== Protein MON2 homolog (MON2), Bos taurus ==

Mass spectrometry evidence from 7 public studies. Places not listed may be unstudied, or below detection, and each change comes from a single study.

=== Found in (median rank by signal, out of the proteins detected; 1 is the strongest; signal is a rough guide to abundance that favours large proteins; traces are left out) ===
  kidney | #1000 of 5200 (1 study)
  granulosa cells | #1100 of 4100 (1 study)
  submandibular gland | #1300 of 3100 (1 study)
  anterior pituitary | #1700 of 3800 (1 study)
  MDBK cells | #1800 of 3100 (1 study)
  MDBK cells (Bos taurus with Caprine alphaherpesvirus 1) | #1800 of 3100 (1 study)
  arcuate nucleus | #2400 of 4300 (1 study)
  myoblasts | #3100 of 4800 (1 study)